Title: PADG_00714 (Pyruvate decarboxylase), Paracoccidioides brasiliensis [C1G1H4]

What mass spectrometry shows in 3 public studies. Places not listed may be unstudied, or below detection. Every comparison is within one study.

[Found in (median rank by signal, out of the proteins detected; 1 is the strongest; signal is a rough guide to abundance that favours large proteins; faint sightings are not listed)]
* cultured cells  #170 of 1000 (2 studies, 140 to 190)
* yeast cells  #210 of 1200 (1 study)

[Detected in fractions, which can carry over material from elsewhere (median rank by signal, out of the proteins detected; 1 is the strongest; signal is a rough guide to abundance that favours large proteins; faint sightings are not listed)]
* cultured cells, extracellular vesicles  #84 of 660 (1 study)